## Destrin (Dstn) in Mus musculus [Q9R0P5] (entries 1 to 200 of 602)

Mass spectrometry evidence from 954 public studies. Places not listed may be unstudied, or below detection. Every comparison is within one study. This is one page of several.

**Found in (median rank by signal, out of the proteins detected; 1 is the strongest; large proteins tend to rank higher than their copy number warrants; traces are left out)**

- small cell lung cancer cells; rank 34 of 5700 (1 study)
- large intestine; rank 46 of 7300 (1 study)
- superior mesenteric artery; rank 28 of 2400 (1 study)
- stomach; rank 52 of 7700 (3 studies, 44 to 56)
- aorta; rank 32 of 2800 (6 studies, 12 to 55)
- Hoxb8-derived neutrophils; rank 47 of 3900 (1 study)
- calvarial osteoblasts; rank 56 of 4800 (1 study)
- small intestine; rank 58 of 5200 (3 studies, 35 to 72)
- Paneth cells; rank 63 of 4600 (1 study)
- colon (Mus musculus with Citrobacter rodentium); rank 65 of 4700 (1 study)
- colon; rank 56 of 3300 (12 studies, middle half 46 to 65)
- Hepa 1-6 cells; rank 76 of 6100 (2 studies, 46 to 110)
- thoracic aorta; rank 68 of 4400 (2 studies, 16 to 120)
- prostate; rank 60 of 3100 (2 studies, 57 to 62)
- cecum; rank 70 of 4200 (1 study)
- tenocytes; rank 85 of 6200 (1 study)
- Paneth cells (Mus musculus with Salmonella enterica); rank 73 of 4600 (1 study)
- distal colon; rank 85 of 6000 (1 study)
- mini-oocytes; rank 92 of 6000 (1 study)
- bone marrow neutrophils; rank 76 of 3700 (4 studies, 65 to 570)
- small mesenteric artery; rank 41 of 1100 (1 study)
- paw skin; rank 100 of 6900 (2 studies, 66 to 140)
- cardiac outflow tract; rank 100 of 6200 (1 study)
- blood myeloid cells; rank 120 of 6000 (1 study)
- pancreatic cancer organoids; rank 110 of 5100 (1 study)
- proximal colon; rank 120 of 5900 (1 study)
- glomeruli; rank 150 of 9700 (1 study)
- nucleus pulposus; rank 100 of 4300 (1 study)
- lens fiber cells; rank 78 of 2300 (1 study)
- ovary; rank 140 of 6900 (2 studies, 96 to 180)
- aortic root; rank 83 of 2400 (1 study)
- Renca cells; rank 52 of 920 (1 study)
- frontal cortex; rank 110 of 4200 (3 studies, 88 to 410)
- lung neutrophils; rank 110 of 4000 (2 studies, 89 to 130)
- sublingual gland; rank 110 of 3900 (1 study)
- ileum (Mus musculus with Schistosoma mansoni); rank 61 of 1100 (1 study)
- alveolar macrophages; rank 120 of 4000 (1 study)
- intestinal smooth muscle; rank 61 of 960 (1 study)
- monocytic MDSCs; rank 86 of 1900 (1 study)
- intestinal epithelial cells; rank 170 of 7300 (1 study)
- cortical thymic epithelial cells; rank 110 of 2900 (1 study)
- bone marrow inflammatory monocytes; rank 160 of 6700 (1 study)
- neural retina; rank 160 of 6200 (2 studies, 140 to 190)
- pluripotent stem cells; rank 180 of 7000 (1 study)
- pancreatic cancer cells; rank 180 of 7100 (1 study)
- aortic arch; rank 87 of 1700 (3 studies, 69 to 140)
- pancreatic epithelial cells; rank 160 of 5400 (1 study)
- lung; rank 150 of 5000 (22 studies, middle half 110 to 240)
- pericytes; rank 150 of 5000 (1 study)
- hepatoma cells; rank 200 of 8600 (1 study)
- jejunum; rank 150 of 4500 (4 studies, 74 to 680)
- full-grown oocytes; rank 130 of 3200 (2 studies, 55 to 200)
- pancreatic beta cells; rank 120 of 2700 (2 studies, 52 to 180)
- primary neurons; rank 160 of 5000 (2 studies, 150 to 170)
- renal proximal tubule cells; rank 110 of 2000 (1 study)
- iKras PDAC cells; rank 170 of 5100 (1 study)
- AML12 cells; rank 160 of 4100 (3 studies, 140 to 200)
- AML cells; rank 190 of 5600 (1 study)
- C2C12 myoblasts; rank 110 of 1700 (1 study)
- CLU177 cells; rank 170 of 4100 (1 study)
- peritoneal macrophages; rank 220 of 6800 (1 study)
- intestinal organoids; rank 180 of 4600 (3 studies, 100 to 190)
- metaphase II oocytes; rank 110 of 1600 (1 study)
- tear fluid; rank 98 of 1300 (2 studies, 86 to 110)
- cultured microglia; rank 230 of 7000 (1 study)
- olfactory bulb; rank 170 of 3600 (3 studies, 63 to 290)
- colonic mucus; rank 110 of 1500 (1 study)
- submandibular gland; rank 190 of 3900 (1 study)
- trachea; rank 110 of 1300 (1 study)
- embryonic cerebral cortex; rank 240 of 6200 (2 studies)
- liver sinusoidal endothelial cells; rank 250 of 6500 (1 study)
- embryo head; rank 260 of 7400 (1 study)
- embryonic fibroblasts; rank 210 of 4800 (26 studies, middle half 130 to 360)
- neuroblastoma tumor; rank 280 of 8200 (2 studies, 270 to 300)
- forearm bone; rank 250 of 6400 (1 study)
- pancreatic islets; rank 240 of 5500 (7 studies, 96 to 380)
- ileum; rank 130 of 1600 (3 studies, 52 to 130)
- gastric epithelial cells; rank 210 of 4400 (1 study)
- germinal vesicle oocytes; rank 200 of 3800 (2 studies, 130 to 270)
- morula; rank 160 of 2400 (4 studies, 120 to 420)
- colon epithelial cells; rank 230 of 4700 (5 studies, 78 to 330)
- intestine; rank 260 of 6000 (4 studies, 74 to 370)
- skin; rank 180 of 2600 (4 studies, 130 to 280)
- visceral adipose tissue; rank 280 of 6300 (2 studies, 130 to 420)
- microglia; rank 260 of 5600 (10 studies, middle half 200 to 390)
- carotid artery; rank 61 of 300 (1 study)
- saliva; rank 190 of 2700 (1 study)
- skin fibroblasts; rank 260 of 5400 (1 study)
- cortical neurons; rank 250 of 4900 (9 studies, middle half 200 to 420)
- inhibitory forebrain neurons; rank 220 of 3800 (1 study)
- Hoxb8-derived macrophages; rank 260 of 5100 (2 studies, 260 to 270)
- GT1-7 cells; rank 220 of 3700 (1 study)
- right atrium; rank 270 of 5500 (2 studies, 240 to 310)
- 2-cell embryo; rank 160 of 1800 (2 studies, 120 to 200)
- prefrontal cortex; rank 280 of 5600 (4 studies, 170 to 490)
- pancreatic ductal adenocarcinoma xenograft (Homo sapiens with Mus musculus); rank 200 of 2800 (1 study)
- left atrium; rank 280 of 5300 (2 studies, 230 to 330)
- cochlea; rank 140 of 1300 (1 study)
- brain endothelial cells; rank 220 of 3100 (7 studies, 76 to 880)
- splenic red pulp macrophages; rank 320 of 6400 (1 study)
- granulosa cells; rank 230 of 3200 (1 study)
- pelvis; rank 310 of 6100 (1 study)
- pancreas; rank 280 of 4800 (4 studies, 210 to 430)
- 1-cell embryo; rank 180 of 2000 (2 studies, 120 to 240)
- epididymal white adipose tissue; rank 280 of 4800 (5 studies, 260 to 320)
- NCU10K cells; rank 240 of 3600 (1 study)
- cortical astrocytes; rank 260 of 3900 (2 studies, 96 to 420)
- brainstem; rank 290 of 5000 (2 studies, 240 to 340)
- late 2-cell embryo; rank 300 of 5200 (2 studies, 250 to 350)
- muscle stem cells; rank 320 of 5900 (2 studies, 280 to 360)
- blood progenitor cells; rank 390 of 8300 (1 study)
- circle of Willis; rank 270 of 4000 (1 study)
- calvaria; rank 290 of 4600 (1 study)
- cortico-hippocampal neurons; rank 260 of 3800 (1 study)
- RIL-175 cells; rank 190 of 1900 (1 study)
- lung fibroblasts; rank 370 of 7100 (1 study)
- reprogrammed hepatocytes; rank 270 of 3800 (1 study)
- bone marrow; rank 220 of 2600 (5 studies, 200 to 500)
- late 1-cell embryo; rank 320 of 5200 (2 studies, 270 to 360)
- cerebellum; rank 260 of 3500 (12 studies, middle half 210 to 300)
- middle cerebral artery; rank 140 of 1100 (1 study)
- testis; rank 320 of 5200 (9 studies, middle half 220 to 900)
- 8-cell embryo; rank 190 of 1900 (4 studies, 130 to 370)
- bronchoalveolar lavage fluid; rank 120 of 690 (4 studies, 33 to 220)
- intestinal crypts; rank 280 of 3800 (2 studies, 35 to 530)
- small intestine epithelium; rank 300 of 4200 (2 studies, 280 to 320)
- kidney (Mus musculus with Mouse kidney parvovirus); rank 210 of 2100 (1 study)
- peripheral nerve; rank 250 of 2900 (1 study)
- subcutaneous adipose tissue; rank 370 of 6200 (2 studies, 250 to 490)
- MII oocytes; rank 290 of 3800 (4 studies, 160 to 440)
- lung adenocarcinoma cells; rank 350 of 5500 (1 study)
- midbrain; rank 340 of 5100 (1 study)
- spinal cord stem cell cultures; rank 330 of 4900 (1 study)
- podocytes; rank 350 of 5500 (2 studies, 300 to 410)
- forebrain excitatory neurons; rank 330 of 4700 (1 study)
- striatum; rank 330 of 4700 (11 studies, middle half 250 to 510)
- leukemia stem cells; rank 380 of 6100 (2 studies, 98 to 660)
- gonadal white adipocytes; rank 430 of 7600 (1 study)
- embryonic stem cells; rank 350 of 5000 (25 studies, middle half 200 to 450)
- cortical GFP-negative cells; rank 310 of 3900 (2 studies, 180 to 450)
- forebrain; rank 340 of 4700 (2 studies, 290 to 390)
- neural stem cells; rank 300 of 3600 (4 studies, 210 to 750)
- KPK cells; rank 300 of 3700 (1 study)
- 4-cell embryo; rank 210 of 1700 (4 studies, 140 to 320)
- subcutaneous white adipose tissue; rank 400 of 6100 (3 studies, 340 to 450)
- cancer-associated fibroblasts; rank 380 of 5500 (1 study)
- thymus; rank 450 of 7800 (3 studies, 370 to 1400)
- embryonic heart ventricle; rank 120 of 500 (1 study)
- Pfa1 cells; rank 330 of 4100 (1 study)
- hypothalamus; rank 320 of 3900 (9 studies, middle half 320 to 340)
- gonadal adipose tissue; rank 420 of 6400 (1 study)
- spleen; rank 400 of 6100 (13 studies, middle half 270 to 580)
- femur; rank 320 of 3700 (2 studies, 310 to 320)
- hematopoietic progenitor cells; rank 430 of 6600 (1 study)
- C2C12 myotubes; rank 320 of 3700 (4 studies, 270 to 1400)
- hippocampus; rank 340 of 4100 (47 studies, middle half 280 to 420)
- embryo; rank 400 of 5400 (2 studies, 260 to 530)
- 3T3-L1 adipocytes; rank 290 of 3000 (1 study)
- corpus callosum; rank 390 of 5100 (2 studies, 330 to 450)
- glomerulus; rank 350 of 4200 (5 studies, 140 to 600)
- mammary tumor cells; rank 290 of 2800 (2 studies, 220 to 350)
- cardiac endothelial cells; rank 250 of 2100 (1 study)
- spinal cord; rank 310 of 3300 (6 studies, 160 to 660)
- dentate gyrus; rank 340 of 3800 (2 studies, 220 to 460)
- C2C12 cells; rank 430 of 6100 (2 studies, 340 to 530)
- NIH-3T3 cells; rank 370 of 4300 (9 studies, middle half 290 to 510)
- sciatic nerve; rank 420 of 5500 (6 studies, 160 to 810)
- brain; rank 380 of 4400 (48 studies, middle half 270 to 460)
- retina; rank 320 of 3100 (15 studies, middle half 270 to 390)
- cultured hippocampal neurons; rank 390 of 4400 (1 study)
- bone marrow monocytes; rank 380 of 4100 (1 study)
- orthotopic ovarian tumor; rank 180 of 930 (1 study)
- medial prefrontal cortex; rank 300 of 2400 (1 study)
- BV-2 cells; rank 480 of 6000 (5 studies, 450 to 980)
- cerebral cortex; rank 410 of 4400 (16 studies, middle half 360 to 490)
- spinal cord macrophages; rank 560 of 8400 (1 study)
- cortical neurons (Mus musculus with West Nile virus); rank 430 of 4800 (1 study)
- kidney; rank 440 of 4800 (28 studies, middle half 320 to 560)
- cornea (Mus musculus with Homo sapiens); rank 180 of 830 (1 study)
- hippocampal neurons; rank 540 of 7300 (2 studies, 230 to 860)
- spermatogonia; rank 490 of 5900 (2 studies, 220 to 760)
- oocytes and preimplantation embryos; rank 330 of 2600 (1 study)
- gastruloids; rank 460 of 5000 (1 study)
- oocytes; rank 290 of 2000 (8 studies, middle half 260 to 340)
- bEnd.3 cells; rank 470 of 5300 (2 studies, 300 to 640)
- cornea; rank 190 of 880 (1 study)
- Neuro-2a cells; rank 470 of 5200 (4 studies, 330 to 550)
- motor cortex; rank 300 of 2100 (1 study)
- Pfa1 embryonic fibroblasts; rank 290 of 1900 (1 study)
- preosteoclasts; rank 490 of 5600 (1 study)
- dentate gyrus granule cell layer; rank 400 of 3700 (1 study)
- synovial fluid; rank 290 of 2000 (1 study)
- cortex; rank 330 of 2500 (5 studies, 160 to 450)
- forepaw; rank 400 of 3500 (1 study)
- posterior presomitic mesoderm; rank 580 of 7400 (1 study)
- flexor digitorum brevis muscle; rank 280 of 1700 (1 study)
- lymph node fibroblastic reticular cells; rank 360 of 2800 (1 study)
- MPC3 cells; rank 350 of 2500 (1 study)
- back skin dermis; rank 300 of 1900 (1 study)
- right ventricle; rank 480 of 4800 (4 studies, 310 to 550)